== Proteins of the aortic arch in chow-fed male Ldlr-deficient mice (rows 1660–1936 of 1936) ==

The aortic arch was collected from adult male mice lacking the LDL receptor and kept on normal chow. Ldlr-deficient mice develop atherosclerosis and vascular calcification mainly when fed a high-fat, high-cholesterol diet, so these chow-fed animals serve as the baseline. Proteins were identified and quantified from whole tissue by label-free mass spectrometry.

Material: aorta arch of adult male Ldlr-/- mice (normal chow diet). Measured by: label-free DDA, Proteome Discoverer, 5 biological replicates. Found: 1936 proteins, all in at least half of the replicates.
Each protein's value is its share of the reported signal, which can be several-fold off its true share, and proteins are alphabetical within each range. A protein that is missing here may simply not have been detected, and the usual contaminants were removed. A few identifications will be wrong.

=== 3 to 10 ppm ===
- ATP-binding cassette sub-family E member 1 (Abce1)
- Lysophosphatidylserine lipase ABHD12 (Abhd12)
- Acyl-CoA dehydrogenase family member 10 (Acad10)
- Propionate--CoA ligase (Acss2)
- Adhesion G protein-coupled receptor E5 (Adgre5)
- Hydroxyacid-oxoacid transhydrogenase, mitochondrial (Adhfe1)
- [Protein ADP-ribosylarginine] hydrolase-like protein 1 (Adprhl1)
- 4-alpha-glucanotransferase (Agl)
- Angiotensin 1-10 (Agt)
- Aldehyde dehydrogenase, dimeric NADP-preferring (Aldh3a1)
- Alkaline phosphatase, tissue-nonspecific isozyme (Alpl)
- Anoctamin-10 (Ano10)
- Apoptosis inhibitor 5 (Api5)
- C->U-editing enzyme APOBEC-2 (Apobec2)
- ADP-ribosylation factor GTPase-activating protein 3 (Arfgap3)
- Rho guanine nucleotide exchange factor 17 (Arhgef17)
- Argininosuccinate synthase (Ass1)
- V-type proton ATPase subunit H (Atp6v1h)
- BAG family molecular chaperone regulator 5 (Bag5)
- Serine hydrolase BPHL (Bphl)
- Transcription factor BTF3 (Btf3)
- Complement component C8 alpha chain (C8a)
- Complement component C9 (C9)
- Coiled-coil domain-containing protein 80 (Ccdc80)
- CD2-associated protein (Cd2ap)
- MICOS complex subunit Mic25 (Chchd6)
- C-type lectin domain family 11 member A (Clec11a)
- CB1 cannabinoid receptor-interacting protein 1 (Cnrip1)
- COMM domain-containing protein 2 (Commd2)
- Crk-like protein (Crkl)
- Procathepsin L (Ctsl)
- Cullin-3 (Cul3)
- Disabled homolog 2 (Dab2)
- Protein DEK (Dek)
- Density-regulated protein (Denr)
- Dehydrogenase/reductase SDR family member 4 (Dhrs4)
- Dolichol-phosphate mannosyltransferase subunit 1 (Dpm1)
- Dipeptidyl peptidase 4 (Dpp4)
- Eukaryotic translation initiation factor 2A (Eif2a)
- Eukaryotic translation initiation factor 3 subunit J-B (Eif3j2)
- Eukaryotic translation initiation factor 3 subunit K (Eif3k)
- Eukaryotic translation initiation factor 3 subunit M (Eif3m)
- Eukaryotic translation initiation factor 4 gamma 2 (Eif4g2)
- ER membrane protein complex subunit 2 (Emc2)
- FAS-associated death domain protein (Fadd)
- Oxaloacetate tautomerase Fahd2a, mitochondrial (Fahd2a)
- Protein FAM3C (Fam3c)
- Fibromodulin (Fmod)
- Secreted frizzled-related protein 3 (Frzb)
- Far upstream element-binding protein 1 (Fubp1)
- Far upstream element (FUSE)-binding protein 3 (Fubp3)
- Ras GTPase-activating protein-binding protein 2 (G3bp2)
- Growth arrest-specific protein 6 (Gas6)
- Stalled ribosome sensor GCN1 (Gcn1)
- Glycerol kinase (Gk)
- Golgi-associated plant pathogenesis-related protein 1 (Glipr2)
- Golgin subfamily A member 3 (Golga3)
- Golgi autoantigen, golgin subfamily b, macrogolgin 1 (Golgb1)
- Golgi integral membrane protein 4 (Golim4)
- Glycerol-3-phosphate dehydrogenase 1-like protein (Gpd1l)
- Glycogenin (Gyg)
- H-2 class I histocompatibility antigen, Q10 alpha chain (H2-Q10)
- Hydroxyacylglutathione hydrolase, mitochondrial (Hagh)
- Hexokinase-3 (Hk3)
- Heme oxygenase 2 (Hmox2)
- Heterogeneous nuclear ribonucleoprotein H2 (Hnrnph2)
- Hydroxysteroid dehydrogenase-like protein 2 (Hsdl2)
- Immunoglobulin heavy variable 6-3 (Ighv6-3)
- Inhibitor of carbonic anhydrase (Inhca)
- Inosine triphosphate pyrophosphatase (Itpa)
- Junction plakoglobin (Jup)
- Kinase D-interacting substrate 220 (Kidins220)
- Kinectin (Ktn1)
- Kynurenine--oxoglutarate transaminase 3 (Kyat3)
- LanC-like protein 2 (Lancl2)
- Leucine--tRNA ligase, cytoplasmic (Lars1)
- LIM domain and actin-binding protein 1 (Lima1)
- Hormone-sensitive lipase (Lipe)
- Lipoprotein lipase (Lpl)
- Latent-transforming growth factor beta-binding protein 2 (Ltbp2)
- Putative RNA-binding protein Luc7-like 2 (Luc7l2)
- Microtubule-actin cross-linking factor 1 (Macf1)
- Alpha-mannosidase 2 (Man2a1)
- Mitogen-activated protein kinase 14 (Mapk14)
- Microtubule-associated protein RP/EB family member 3 (Mapre3)
- MARCKS-related protein (Marcksl1)
- Mitochondrial antiviral-signaling protein (Mavs)
- Matrix Gla protein (Mgp)
- Transport and Golgi organization protein 1 homolog (Mia3)
- Mannosyl-oligosaccharide glucosidase (Mogs)
- 55 kDa erythrocyte membrane protein (Mpp1)
- Mitochondrial amidoxime reducing component 2 (Mtarc2)
- Monofunctional C1-tetrahydrofolate synthase, mitochondrial (Mthfd1l)
- Matrix remodeling-associated protein 8 (Mxra8)
- Myosin regulatory light chain 2, atrial isoform (Myl7)
- NADH dehydrogenase [ubiquinone] iron-sulfur protein 8, mitochondrial (Ndufs8)
- Probable aminopeptidase NPEPL1 (Npepl1)
- Oxysterol-binding protein (Osbpl3)
- Ig kappa chain V-V region HP R16.7 (P01644)
- Ig kappa chain V-III region PC 7132 (P01655)
- Polyadenylate-binding protein-interacting protein 1 (Paip1)
- Protein mono-ADP-ribosyltransferase PARP3 (Parp3)
- Proliferating cell nuclear antigen (Pcna)
- Peptidase inhibitor 16 (Pi16)
- Phosphatidylinositol 5-phosphate 4-kinase type-2 alpha (Pip4k2a)
- Phosphatidylinositol 5-phosphate 4-kinase type-2 beta (Pip4k2b)
- Putative phospholipase B-like 2 (Plbd2)
- Liprin-beta-1 (Ppfibp1)
- Serine/threonine-protein phosphatase PP1-gamma catalytic subunit (Ppp1cc)
- Protein phosphatase 1 regulatory subunit 1B (Ppp1r1b)
- Neurabin-2 (Ppp1r9b)
- Serine/threonine-protein phosphatase 2A 56 kDa regulatory subunit (Ppp2r5d)
- Peripherin (Prph)
- PC4 and SFRS1-interacting protein (Psip1)
- 26S proteasome non-ATPase regulatory subunit 8 (Psmd8)
- Peptidyl-tRNA hydrolase 2, mitochondrial (Ptrh2)
- Ras-related protein Rab-3A (Rab3a)
- Ran GTPase-activating protein 1 (Rangap1)
- Ras-related protein Rap-2c (Rap2c)
- Histone-binding protein RBBP7 (Rbbp7)
- Retinol dehydrogenase 11 (Rdh11)
- RUN and FYVE domain-containing protein 1 (Rufy1)
- Sarcosine dehydrogenase, mitochondrial (Sardh)
- Saccharopine dehydrogenase-like oxidoreductase (Sccpdh)
- Secernin-2 (Scrn2)
- Syntenin-1 (Sdcbp)
- Selenide, water dikinase 1 (Sephs1)
- SH3 domain-binding glutamic acid-rich protein (Sh3bgr)
- Serine hydroxymethyltransferase, mitochondrial (Shmt2)
- NAD-dependent protein deacetylase sirtuin-2 (Sirt2)
- Slit homolog 3 protein (Slit3)
- STE20-like serine/threonine-protein kinase (Slk)
- Vacuolar-sorting protein SNF8 (Snf8)
- U5 small nuclear ribonucleoprotein 200 kDa helicase (Snrnp200)
- U1 small nuclear ribonucleoprotein 70 kDa (Snrnp70)
- Small nuclear ribonucleoprotein E (Snrpe)
- Sequestosome-1 (Sqstm1)
- Signal recognition particle subunit SRP68 (Srp68)
- Signal recognition particle subunit SRP72 (Srp72)
- E3 ubiquitin-protein ligase CHIP (Stub1)
- Seminal vesicle secretory protein 4 (Svs4)
- Seminal vesicle secretory protein 5 (Svs5)
- Nesprin-2 (Syne2)
- Transcription elongation factor A protein 1 (Tcea1)
- Ubiquitin-like modifier-activating enzyme 5 (Uba5)
- Ubiquitin carboxyl-terminal hydrolase isozyme L5 (Uchl5)
- E3 UFM1-protein ligase 1 (Ufl1)
- Vesicle-associated membrane protein, associated protein B and C (Vapb)
- von Willebrand factor A domain-containing protein 8 (Vwa8)
- von Willebrand factor (Vwf)
- WD repeat-containing protein 44 (Wdr44)
- Y-box-binding protein 3 (Ybx3)

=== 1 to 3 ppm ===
- Apoptotic chromatin condensation inducer in the nucleus (Acin1)
- Peroxisomal acyl-coenzyme A oxidase 1 (Acox1)
- Actin, alpha skeletal muscle (Acta1)
- N(4)-(beta-N-acetylglucosaminyl)-L-asparaginase (Aga)
- Adenylate kinase 4, mitochondrial (Ak4)
- Angiopoietin-related protein 2 (Angptl2)
- Rabankyrin-5 (Ankfy1)
- AP-1 complex subunit mu-1 (Ap1m1)
- Methylthioribulose-1-phosphate dehydratase (Apip)
- ADP-ribosylation factor 2 (Arf2)
- Plasma membrane calcium-transporting ATPase 1 (Atp2b1)
- Cysteine--tRNA ligase, cytoplasmic (Cars1)
- CDKN2A-interacting protein (Cdkn2aip)
- Cytoskeleton-associated protein 5 (Ckap5)
- Protein canopy homolog 4 (Cnpy4)
- C-reactive protein (Crp)
- Cathepsin S (Ctss)
- Serine/threonine-protein kinase DCLK1 (Dclk1)
- Deoxyguanosine kinase, mitochondrial (Dguok)
- DnaJ heat shock protein family (Hsp40) member C13 (Dnajc13)
- EH domain-binding protein 1-like protein 1 (Ehbp1l1)
- Ectonucleoside triphosphate diphosphohydrolase 2 (Entpd2)
- Eukaryotic peptide chain release factor subunit 1 (Etf1)
- Protein eva-1 homolog B (Eva1b)
- Exocyst complex component 4 (Exoc4)
- Coagulation factor IX (F9)
- FAT atypical cadherin 1 (Fat1)
- High affinity immunoglobulin epsilon receptor subunit gamma (Fcer1g)
- RNA-binding protein FXR1 (Fxr1)
- FYVE and coiled-coil domain-containing protein 1 (Fyco1)
- Guanylate-binding protein 9 (Gbp9)
- Elongation factor G, mitochondrial (Gfm1)
- Ganglioside GM2 activator (Gm2a)
- Glycosyl-phosphatidylinositol-specific phospholipase D (Gpld1)
- H-2 class I histocompatibility antigen, K-B alpha chain (H2-K1)
- GDH/6PGL endoplasmic bifunctional protein (H6pd)
- Hepatoma-derived growth factor-related protein 2 (Hdgfl2)
- Heat shock 70 kDa protein 1B (Hspa1b)
- KN motif and ankyrin repeat domain-containing protein 4 (Kank4)
- Kinesin-like protein KIF1C (Kif1c)
- Ragulator complex protein LAMTOR2 (Lamtor2)
- Galectin-3-binding protein (Lgals3bp)
- LIM domain-containing protein 1 (Limd1)
- Methionine--tRNA ligase, cytoplasmic (Mars1)
- Mannan-binding lectin serine protease 2 (Masp2)
- Mannose-binding protein A (Mbl1)
- Macrophage galactose N-acetyl-galactosamine specific lectin 2 isoform i (Mgl2)
- Melanoma inhibitory activity protein 2 (Mia2)
- 72 kDa type IV collagenase (Mmp2)
- Myosin-binding protein C, cardiac-type (Mybpc3)
- Myosin regulatory light chain 2, ventricular/cardiac muscle isoform (Myl2)
- GlcNAc kinase (Nagk)
- Cysteine desulfurase (Nfs1)
- N-myc-interactor (Nmi)
- BOS complex subunit NOMO1 (Nomo1)
- GTPase NRas (Nras)
- OCIA domain-containing protein 1 (Ociad1)
- Poly [ADP-ribose] polymerase (Parp1)
- ATP-dependent 6-phosphofructokinase, liver type (Pfkl)
- 5'-AMP-activated protein kinase catalytic subunit alpha-1 (Prkaa1)
- 5'-AMP-activated protein kinase subunit beta-2 (Prkab2)
- cAMP-dependent protein kinase catalytic subunit alpha (Prkaca)
- cAMP-dependent protein kinase type II-beta regulatory subunit (Prkar2b)
- Pre-mRNA-processing factor 19 (Prpf19)
- Prostaglandin E synthase 2 (Ptges2)
- Glycogen phosphorylase, liver form (Pygl)
- Sulfhydryl oxidase 1 (Qsox1)
- Ras-related protein Rab-4A (Rab4a)
- Ras-related protein Rab-6B (Rab6b)
- Ras-related protein Rab-8B (Rab8b)
- E3 SUMO-protein ligase RanBP2 (Ranbp2)
- CapZ-interacting protein (Rcsd1)
- Mitochondrial Rho GTPase 1 (Rhot1)
- 2-iminobutanoate/2-iminopropanoate deaminase (Rida)
- RILP-like protein 1 (Rilpl1)
- RNA 3'-terminal phosphate cyclase (RtcA)
- Scavenger receptor class A member 3 (Scara3)
- Plasminogen activator inhibitor 1 (Serpine1)
- Splicing factor 3A subunit 3 (Sf3a3)
- Sphingosine-1-phosphate lyase 1 (Sgpl1)
- Endophilin-A2 (Sh3gl1)
- SH3 domain-containing kinase-binding protein 1 (Sh3kbp1)
- Superkiller complex protein 8 (Skic8)
- Neutral amino acid transporter A (Slc1a4)
- SWI/SNF complex subunit SMARCC2 (Smarcc2)
- Osteopontin (Spp1)
- Sarcalumenin (Srl)
- Signal recognition particle receptor subunit beta (Srprb)
- Seminal vesicle secretory protein 6 (Svs6)
- TBC1 domain family member 8B (Tbc1d8b)
- V-type proton ATPase subunit a (Tcirg1)
- Thyroid hormone-inducible hepatic protein (Thrsp)
- Thrombospondin type-1 domain-containing protein 4 (Thsd4)
- Fructose-2,6-bisphosphatase TIGAR (Tigar)
- Tight junction protein 1 (Tjp1)
- Putative divalent cation/proton antiporter TMEM165 (Tmem165)
- Tripeptidyl-peptidase 2 (Tpp2)
- Thyroid hormone receptor interactor 11 (Trip11)
- Tetratricopeptide repeat protein 38 (Ttc38)
- Tubulin beta-3 chain (Tubb3)
- Thioredoxin domain-containing protein 17 (Txndc17)
- Ubiquitin-like modifier-activating enzyme 6 (Uba6)
- Ubiquitin-conjugating enzyme E2 variant 2 (Ube2v2)
- Ubiquilin-1 (Ubqln1)
- Ubiquitin recognition factor in ER-associated degradation protein 1 (Ufd1)
- Vesicle-associated membrane protein 3 (Vamp3)
- Wolframin (Wfs1)
- Transcriptional coactivator YAP1 (Yap1)

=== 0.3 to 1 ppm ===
- Aldose reductase-related protein 2 (Akr1b8)
- Large proline-rich protein BAG6 (Bag6)
- 2-oxoisovalerate dehydrogenase subunit beta, mitochondrial (Bckdhb)
- Putative lipid scramblase CLPTM1 (Clptm1)
- Guanine nucleotide-binding protein G(i) subunit alpha-3 (Gnai3)
- Beta-glucuronidase (Gusb)
- Interferon regulatory factor 3 (Irf3)
- Intersectin-1 (Itsn1)
- Luc7-like protein 3 (Luc7l3)
- Non-specific serine/threonine protein kinase (Mark2)
- Myosin-1 (Myh1)
- Alpha-N-acetylglucosaminidase (Naglu)
- Poly(rC)-binding protein 3 (Pcbp3)
- Serine/threonine-protein phosphatase 6 regulatory subunit 3 (Ppp6r3)
- Ran-binding protein 3 (Ranbp3)
- Prostatic spermine-binding protein (Sbp)
- Protein sel-1 homolog 1 (Sel1l)